**AMP deaminase (CTHT_0003200) in Chaetomium thermophilum**

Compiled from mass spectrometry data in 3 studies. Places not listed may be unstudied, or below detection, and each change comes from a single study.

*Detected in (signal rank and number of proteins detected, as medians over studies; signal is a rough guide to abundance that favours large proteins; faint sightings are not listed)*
* mycelium | rank 470 of 3700 (1 study)
* cultured cells | rank 1700 of 5000 (1 study)

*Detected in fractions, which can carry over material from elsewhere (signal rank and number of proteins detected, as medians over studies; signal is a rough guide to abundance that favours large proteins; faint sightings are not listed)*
* cultured cells, high-molecular-weight SEC fractions | rank 510 of 3000 (1 study)